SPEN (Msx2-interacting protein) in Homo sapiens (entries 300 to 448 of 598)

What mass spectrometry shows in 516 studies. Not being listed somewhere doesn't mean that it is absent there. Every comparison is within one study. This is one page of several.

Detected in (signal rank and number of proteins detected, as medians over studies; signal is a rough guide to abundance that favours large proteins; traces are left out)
BLM cells; no. 4700 of 7700 (1 study)
H441 cells; no. 4800 of 7700 (2 studies)
GP2d cells; no. 4300 of 6200 (1 study)
NCI-H660 cells; no. 5400 of 9500 (1 study)
HUVEC; no. 5100 of 8500 (3 studies, 4400 to 5200)
SK-MEL-147 cells; no. 5000 of 8000 (1 study)
endothelial colony forming cells; no. 5200 of 8300 (1 study)
articular chondrocytes; no. 4900 of 7200 (1 study)
SK-MEL-2 cells; no. 5100 of 8000 (1 study)
OV81.2 cells; no. 4900 of 7200 (1 study)
leukemic stem/progenitor cells; no. 5100 of 7800 (1 study)
lymphoma cell lines; no. 5600 of 9100 (1 study)
mobilized peripheral blood CD34+ cells; no. 5300 of 8300 (1 study)
colorectal tumor; no. 5900 of 10000 (1 study)
brain endothelial cells; no. 5500 of 8500 (1 study)
aortic endothelial cells; no. 5500 of 8600 (1 study)
head and neck squamous cell carcinoma tumor; no. 5800 of 9200 (1 study)
kidney endothelial cells; no. 5600 of 8500 (1 study)
NCI-H1975 cells; no. 5400 of 7900 (1 study)
lung endothelial cells; no. 5600 of 8500 (1 study)
liver endothelial cells; no. 5800 of 8400 (1 study)
cardiac endothelial cells; no. 5800 of 8400 (1 study)
LNCaP cells; no. 6100 of 8800 (1 study)

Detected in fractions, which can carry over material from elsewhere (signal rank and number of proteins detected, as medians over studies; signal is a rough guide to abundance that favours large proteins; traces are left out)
HEK293 cells, exported nanoparticle-condensate complexes; no. 47 of 2500 (1 study)
Huh7 cells, nucleus; no. 110 of 4200 (1 study)
HEK293 cells, chromatin; no. 150 of 4500 (1 study)
aorta, anion exchange late peak; no. 130 of 1700 (1 study)
HEK293 cells, Sarkosyl-soluble fraction; no. 240 of 3300 (1 study)
RPE1 cells, chromatin; no. 290 of 4600 (1 study)
aorta, heparin cation exchange peak; no. 210 of 1900 (1 study)
aorta, whole extract; no. 240 of 2000 (1 study)
fibroblasts, nucleus (Homo sapiens with Murine respirovirus); no. 560 of 6600 (1 study)
fibroblasts, nucleus; no. 680 of 6600 (1 study)
HEK293T cells, microsomes; no. 1000 of 6400 (1 study)
MDA-MB-231 cells, mitochondria; no. 580 of 2100 (1 study)
HEK293F cells, nucleus; no. 1000 of 5100 (1 study)
KBM-7 cells, chromatin; no. 850 of 3200 (1 study)
HEK293T cells, REEP5-positive ER membrane vesicles; no. 950 of 3700 (1 study)
HEK293 cells, nucleoplasm; no. 1100 of 3700 (2 studies, 970 to 1200)
foreskin fibroblasts, nucleus; no. 1300 of 4500 (1 study)

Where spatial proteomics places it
nucleus; NCI-H1975 cells, NCI-H2009 cells, NCI-H727 cells, U2OS cells, HEK293 cells, iNeurons
nucleus, including nucleolus; HCC827 cells, MCF7 cells, NCI-H322 cells, U251 cells
chromatin; U2OS cells, A549 cells

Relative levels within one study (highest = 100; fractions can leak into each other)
MDA-MB-453 cells 100, BT-549 cells 80, MDA-MB-468 cells 73, HCC1937 cells 72, down to HCC1599 cells 54
OCI-AML3 cells 100, UT-7 cells 85, U-937 cells 78, EOL-1 cells 76, down to OCI-AML2 cells 23
KYSE-270 cells 100, SU.86.86 cells 77, TT cells 70, COR-L24 cells 27
HEK293T cells 100, Jurkat cells 64, SK-N-AS cells 39, CAL-33 cells 37
HEK293T cells 100, HCT116 cells 48, RPE1 cells 37, U2OS cells 36
AsPC-1 cells 100, HPAC cells 93, Panc 10.05 cells 61, PANC-1 cells 61, down to SW1990 cells 57
fractions of neural stem cells: nucleus 100, cytosol 15, whole 12

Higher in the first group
SARS-CoV-2 infection vs mock, in primary human brain astrocytes cultured from healthy cortical tissue: 1.3x (n=3)
HIV-1 and SARS-CoV-2 co-infection vs mock, in primary human brain astrocytes cultured from healthy cortical tissue: 1.4x (n=3)
chronic heat stress 39 °C for 1 day vs 37 °C, wild type, in human HEK293T cells: 1.6x (n=3)
HCMV infection (72 h) vs mock, in wild-type cells, in human HFF-1 foreskin fibroblasts: 1.7x (n=4)
25 µM mitragynine (24 h) vs DMSO vehicle, in human HT-29 colorectal adenocarcinoma cells: 2.3x (n=5)
50 µM mitragynine (24 h) vs DMSO vehicle, in human HT-29 colorectal adenocarcinoma cells: 2x (n=5)
large cell neuroendocrine carcinoma vs adenocarcinoma, in early-stage non-small cell lung cancer tumours: 1.4x (n=10)
TA shRNA knockdown vs wild type (10 days), in human MKL-1 Merkel cell carcinoma cells: 1.7x (n=3)
12 h after enzymatic dissociation vs undissociated monolayer, in human induced pluripotent stem cell-derived retinal pigment epithelium monolayers: 1.3x (n=3)

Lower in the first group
PeS-9 (4 µM, 48 h) vs DMSO vehicle, in human 22Rv1 prostate cancer cells: quantified only in DMSO 48 h (n=3)
22Rv1 prostate cancer cells vs benign RWPE-1 cells, both in MEM, in human 22Rv1 prostate cancer cells vs human RWPE-1 benign prostate epithelial cells: 1.9x (n=3)
STBD1 siRNA knockdown vs control siRNA, in human clear cell renal cell carcinoma (ccRCC) cell line cells: 1.5x (n=3)
cortical organoids (IDMA medium) vs undifferentiated iPSCs, in 10-week cortical organoids differentiated from human induced pluripotent stem cells vs human induced pluripotent stem cells (UCLiOO017-A-1 line): 3.3x (n=3)
menadione vs untreated, in human DU145 prostate cancer cells: 1.6x (n=4)
orthochromatic stage vs polychromatophilic stage, in FACS-sorted erythroid cells from in vitro differentiation of human CD34+ hematopoietic stem and progenitor cells: 1.5x (n=4)
Barrett's esophagus vs normal esophagus, in esophageal biopsies from humans: 3.8x (n=5)
HSV-1 infection 72 h vs 0 h, in human gingival fibroblasts cultured in vitro: 1.8x (n=3)
cysteine-free medium vs complete medium (24 h), in human HEK293T cells: 1.5x (n=4)
Zika virus infection vs mock, in empty-vector control cells, in human Huh7.5 hepatoma cells transduced with lentivirus: quantified only in control mock (n=4)
replicative senescent vs proliferative, in NP-40-insoluble fraction of human IMR90 lung fibroblasts: 1.6x (n=4)
replicative senescent vs proliferative, both ATP-supplemented, in NP-40-insoluble fraction of human IMR90 lung fibroblasts: 1.5x (n=4)
replicative senescent vs proliferative, both ATP-supplemented, in NP-40-soluble fraction of human IMR90 lung fibroblasts: quantified only in Proliferative ATP (n=4)
Inflachromene (5 days) vs untreated, in proliferative early-passage human IMR90 lung fibroblasts: 1.7x (n=3)
induced hepatocytes vs iPSCs, both control, in induced hepatocytes differentiated from human iPSCs in culture vs human induced pluripotent stem cells: quantified only in iPSC control (n=5)
day 1 vs day 0 of neuronal differentiation, in H9 human embryonic stem cells differentiating into induced neurons by NGN2 induction: 1.3x (n=2)
day 2 vs day 0 of neuronal differentiation, in H9 human embryonic stem cells differentiating into induced neurons by NGN2 induction: 1.7x (n=2)
day 4 vs day 0 of neuronal differentiation, in H9 human embryonic stem cells differentiating into induced neurons by NGN2 induction: 1.6x (n=2)
day 6 vs day 0 of neuronal differentiation, in H9 human embryonic stem cells differentiating into induced neurons by NGN2 induction: 1.6x (n=2); this study has 3 more such comparisons
day 7 of neuronal induction vs undifferentiated iPSCs, in human iPSC-derived cells carrying doxycycline-inducible NGN2, cultured feeder-free: 1.7x (n=3)
day 14 of neuronal induction vs undifferentiated iPSCs, in human iPSC-derived cells carrying doxycycline-inducible NGN2, cultured feeder-free: 1.9x (n=3)
lesional psoriasis skin vs healthy control skin, in laser-microdissected inner epidermis (excluding stratum corneum) of human skin biopsies: 1.6x (n=8)
day 60 vs day 5 of maturation, cTnC D65A mutant, in human iPSC-derived cardiomyocytes: 10x (n=3)
iPSC-derived endothelial cells (day 21) vs undifferentiated iPSCs, in human iPSC-derived endothelial cells vs human induced pluripotent stem cells: 3.3x (n=3)
day 28 of neuronal differentiation vs undifferentiated iPSCs, in human KOLF2.1J iPSCs differentiated into neurons in culture: 1.6x (n=5)
day 13 of differentiation vs day 0 iPSCs, in human Ff-I01 iPSCs differentiated into hepatocyte-like cells in 2D culture: 1.3x (n=3)
heat shock (0 h recovery) vs mock shock, in NP-40-soluble proteins of human K562 cells: 1.6x (n=3)
heat shock (1 h recovery) vs mock shock, in NP-40-soluble proteins of human K562 cells: 1.4x (n=3)
heat shock (2 h recovery) vs mock shock, in NP-40-soluble proteins of human K562 cells: 1.5x (n=3)
RUNX1 depletion vs control, in RNA-crosslinked protein interphase (OOPS) from human KU812 cells: 1.5x (n=3)
LNCaP prostate cancer cells vs benign RWPE-1 cells, both in MEM, in human LNCaP prostate cancer cells vs human RWPE-1 benign prostate epithelial cells: 2.4x (n=3)
STARD7 shRNA knockdown vs control shRNA, in human MCF7 breast cancer cells: 1.8x (n=3)
palbociclib (7 days) vs DMSO, in serum-containing medium, in human MDA-MB-231 breast cancer cells: 1.8x (n=2)
palbociclib (7 days) vs DMSO, serum-free medium for the last 24 h, in human MDA-MB-231 breast cancer cells: 1.6x (n=3)
hydroxychloroquine vs water control, in human MIA PaCa-2 pancreatic cancer cells: quantified only in control (n=3)
DOT1L inhibitor vs DMSO, in human OCI-Ly8 diffuse large B cell lymphoma cells: 1.5x (n=4)
PC3 prostate cancer cells vs benign RWPE-1 cells, both in MEM, in human PC3 prostate cancer cells vs human RWPE-1 benign prostate epithelial cells: 1.8x (n=3)
day 8 vs day 0 of neuronal induction, 2D culture, in human ReNcell neural stem cells differentiated into neurons: 1.7x (n=2)
day 18 vs day 0 of neuronal induction, 2D culture, in human ReNcell neural stem cells differentiated into neurons: 1.8x (n=2)
day 18 vs day 0 of neuronal induction, 3D culture, in human ReNcell neural stem cells differentiated into neurons: 1.3x (n=2)
palbociclib 6 days vs 2 days, in human RPE1 cells arrested in G1 with palbociclib: 2x (n=3)
palbociclib alone (enlarged) vs palbociclib plus Torin1 for 6 days, in human RPE1 cells arrested in G1 with palbociclib: 2x (n=3)
enlarged cells vs contact-inhibited cells, both in palbociclib for 6 days, in human RPE1 cells arrested in G1 with palbociclib: 2.1x (n=3)
FT671 vs DMSO, undifferentiated, in human SH-SY5Y neuroblastoma cells: 1.6x (n=3)
aging vs control, in human WI-38 fibroblast cells: 2.5x

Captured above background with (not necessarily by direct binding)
BirA*-TLK2 pull-down vs BirA* alone, in streptavidin pull-downs of biotinylated proteins from human AD-293 cells transiently expressing BirA* fusions, grown with biotin: 7.9x (n=9)
mutant GFP-ELOF1 pull-down vs GFP alone, after UV, in GFP pull-downs from chromatin-enriched fractions of human cells: quantified only in ELOF1 mutant UV (n=4)
XIST RNA FISH+ labeling vs control, in streptavidin pull-downs of biotinylated proteins from fixed human cultured cells: 29x (n=3)
SpCas9-Flag pull-down vs negative control pull-down, in anti-FLAG pull-downs from human DU145 cells: quantified only in SpCas9-Flag (n=3)
BirA*-ARGLU1 pull-down vs BirA* alone, both vehicle-treated, in BioID streptavidin pull-downs of BirA*-ARGLU1 from human Flp-In T-REx 293 cells vs streptavidin pull-downs of BirA* control from human Flp-In T-REx 293 cells: 14x (n=2)
BirA*-GR pull-down vs BirA* alone, both with dexamethasone, in BioID streptavidin pull-downs of BirA*-GR from human Flp-In T-REx 293 cells vs streptavidin pull-downs of BirA* control from human Flp-In T-REx 293 cells: 16x (n=2)
PIH1D1 BioID vs EGFP BioID, with FBS, in streptavidin pull-downs of BioID-labelled proteins from human Flp-In T-REx 293 cells: 2.1x (n=3)
PIH1D1 BioID vs EGFP BioID, starvation, in streptavidin pull-downs of BioID-labelled proteins from human Flp-In T-REx 293 cells: 2.3x (n=3)
RNA4.9 sense probe vs antisense probe, in lncRNA RAP-MS pull-downs from human foreskin fibroblasts lytically infected with HCMV Toledo: quantified only in RNA4.9 sense (n=2)
TurboID-PARP7 pull-down vs parental cells without TurboID, in streptavidin pull-downs of biotinylated proteins from human HAP1 cells: 17x (n=3)
anti-IGF2BP3 pull-down vs control IgG, DMSO vehicle, in anti-IGF2BP3 or control IgG immunoprecipitates from human HCT116 cells: quantified only in IGF2BP3 DMSO (n=3)
anti-IGF2BP3 pull-down vs control IgG, tunicamycin, in anti-IGF2BP3 or control IgG immunoprecipitates from human HCT116 cells: quantified only in IGF2BP3 tunicamycin (n=3)
anti-IGF2BP3 pull-down with RNase wash vs control IgG, DMSO vehicle, in anti-IGF2BP3 or control IgG immunoprecipitates from human HCT116 cells: quantified only in IGF2BP3 DMSO RNase (n=3)
full-length RNPS1-UltraID vs NLS-UltraID control, in streptavidin pull-downs of biotinylated proteins from human HEK293 Flp-In T-REx cells expressing Myc-UltraID constructs: 2.2x (n=4)
EPOP wild-type pull-down vs GFP alone, in anti-FLAG pull-downs from human HEK293 cells stably expressing FLAG-HA-EPOP vs anti-FLAG pull-downs from human HEK293 cells stably expressing FLAG-HA-GFP: 4.4x (n=4)
EPOP L40A pull-down vs GFP alone, in anti-FLAG pull-downs from human HEK293 cells stably expressing FLAG-HA-EPOP vs anti-FLAG pull-downs from human HEK293 cells stably expressing FLAG-HA-GFP: 6.1x (n=4)
EPOP C-terminal mutant pull-down vs GFP alone, in anti-FLAG pull-downs from human HEK293 cells stably expressing FLAG-HA-EPOP vs anti-FLAG pull-downs from human HEK293 cells stably expressing FLAG-HA-GFP: 3.6x (n=4)
BioID2-RPA3 pull-down vs parental cells without bait, untreated, in streptavidin pull-downs of biotinylated proteins from human HEK293 Flp-In T-REx cells: quantified only in RPA3 untreated (n=3)
BirA*Flag-tLT330 pull-down vs BirA*Flag alone, in streptavidin pull-downs from human HEK293 cells: 4.5x (n=3)
tLT330-BirA*Flag pull-down vs BirA*Flag alone, in streptavidin pull-downs from human HEK293 cells: 3.6x (n=3)
BmTyr with Cu labeling vs untransfected, in human HEK293T cells, nucleus proximity-labeling samples: 12x (n=3)
N-terminal BirA-PAX3-FOXO1 proximity labelling vs BirA alone, in streptavidin pull-downs of biotinylated proteins from human HEK293T cells: 6.6x (n=4)
C-terminal BirA-PAX3-FOXO1 proximity labelling vs BirA alone, in streptavidin pull-downs of biotinylated proteins from human HEK293T cells: 9.8x (n=4)
organic solvent extraction followed by Ti4+-IMAC capture vs total cell lysate, in human 293T cells: 25x (n=3)
organic solvent extraction of cross-linked nucleic acid-protein complexes vs total cell lysate, in human 293T cells: 5.7x (n=3)
TurboID-FOXD1 pull-down vs TurboID alone, in streptavidin pull-downs from human 293T cells expressing TurboID: 4x (n=3)
TurboID-FOXI1 pull-down vs TurboID alone, in streptavidin pull-downs from human 293T cells expressing TurboID: 25x (n=3)
TurboID-FOXL1 pull-down vs TurboID alone, in streptavidin pull-downs from human 293T cells expressing TurboID: 3x (n=3)
TurboID-FOXN4 pull-down vs TurboID alone, in streptavidin pull-downs from human 293T cells expressing TurboID: 8.7x (n=3)
TRMT112-BirA* pull-down vs BirA* alone, in BioID streptavidin pull-downs from human HEK293T cells: 3.9x (n=5)
TRMT112-BirA* pull-down vs eGFP-BirA*, in BioID streptavidin pull-downs from human HEK293T cells: 5.4x (n=5)
NRF2 E79Q miniTurbo pull-down vs NLS-miniTurbo control, in streptavidin pull-downs of biotinylated proteins from human HEK293T cells expressing miniTurbo fusions: 8.8x (n=3)
MAFG miniTurbo pull-down (DMSO) vs NLS-miniTurbo control, in streptavidin pull-downs of biotinylated proteins from human HEK293T cells expressing miniTurbo fusions: 7.9x (n=2)
ZNF746 miniTurbo pull-down (DMSO) vs NLS-miniTurbo control, in streptavidin pull-downs of biotinylated proteins from human HEK293T cells expressing miniTurbo fusions: quantified only in ZNF746 DMSO (n=3)
MBD3-3xFLAG pull-down vs untagged control pull-down, in anti-FLAG pull-downs from nuclear extract of human induced pluripotent stem cells: quantified only in MBD3-FLAG (n=3)
ERα-Flag BAR without doxycycline vs with doxycycline (ERα-Flag silenced), in anti-Flag BAR pull-downs from human MCF7-Tet-Off cells with inducible ERα-Flag: 4.1x (n=3)
SRSF7-GFP pull-down vs GFP alone, both with DMSO-free untreated cells, in anti-GFP pull-downs from human MDA-MB-231 cells expressing SRSF7-GFP vs anti-GFP pull-downs from human MDA-MB-231 cells expressing GFP: quantified only in SRSF7-GFP DMSO (n=4)
IRF9-TurboID vs TurboID-GFP, both with IFN-α2 for 20 min, in streptavidin pull-downs of biotinylated proteins from human MRC-5/hTERT lung fibroblasts expressing TurboID fusions: quantified only in IRF9 20 min (n=3)
IRF9-TurboID vs TurboID-GFP, both with IFN-α2 for 120 min, in streptavidin pull-downs of biotinylated proteins from human MRC-5/hTERT lung fibroblasts expressing TurboID fusions: quantified only in IRF9 120 min (n=3)
C/EBPα p42-BirA vs BirA alone, in neutravidin pull-downs of biotinylated proteins from human NB4 cells expressing BirA ligase: 15x (n=8)
C/EBPα p30-BirA vs BirA alone, in neutravidin pull-downs of biotinylated proteins from human NB4 cells expressing BirA ligase: 4.5x (n=4)
NS2B BioID vs negative control, in BioID proximity-labelled proteins from human T-REx HEK293 cells: 3.8x (n=4)
NS5 BioID vs negative control, in BioID proximity-labelled proteins from human T-REx HEK293 cells: 7.7x (n=4)

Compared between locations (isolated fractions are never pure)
nucleus vs cytosol, resting cells, in Homo sapiens CD4+ T cells: 8.5x higher (n=3)
nucleus vs cytoplasm in mock-infected cells, in Homo sapiens cultured cells: 62x higher (n=4)